**RPIA (Ribose-5-phosphate isomerase), Bos taurus**

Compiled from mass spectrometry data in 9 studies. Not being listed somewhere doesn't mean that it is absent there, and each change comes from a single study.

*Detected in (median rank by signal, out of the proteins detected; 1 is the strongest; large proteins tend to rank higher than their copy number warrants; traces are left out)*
rumen wall [#230 of 560 (1 study)]
blastocyst [#610 of 2300 (1 study)]
liver [#500 of 720 (1 study)]
sperm [#860 of 2100 (2 studies, 850 to 880)]
MDBK cells (Bos taurus with Caprine alphaherpesvirus 1) [#1600 of 3100 (1 study)]
MDBK cells [#1600 of 3100 (1 study)]
submandibular gland [#1600 of 3100 (1 study)]
kidney [#2200 of 5200 (1 study)]
myoblasts [#3200 of 4800 (1 study)]

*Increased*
blastocyst vs 8-12 cell stage — pools of 4 in vivo-developed embryos from Holstein donor cows — quantified only in blastocyst (n=4)
conventional differentiation medium vs undifferentiated myoblasts in myoblast medium — primary bovine myoblast lines derived from skeletal muscle and expanded in culture — 2× (n=2)